**Pseudomonas aeruginosa PA14_13130 (DUF1302 domain-containing protein) [A0A0H2ZFP2]**

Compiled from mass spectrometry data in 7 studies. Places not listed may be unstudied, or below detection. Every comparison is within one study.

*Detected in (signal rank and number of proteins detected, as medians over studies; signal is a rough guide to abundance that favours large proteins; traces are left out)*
* pellicle biofilm	rank 100 of 1800 (1 study)
* cultured cells	rank 930 of 2600 (7 studies, 120 to 1800)

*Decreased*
* 10 µM calprotectin vs untreated — Pseudomonas aeruginosa PA14 cells grown in metal-replete chemically defined medium — 1.8× (n=5)
* nutrient-replete growth vs 48 h nitrogen starvation — Pseudomonas aeruginosa UCBPP-PA14 cells in MOPS minimal medium — 3.8× (n=4)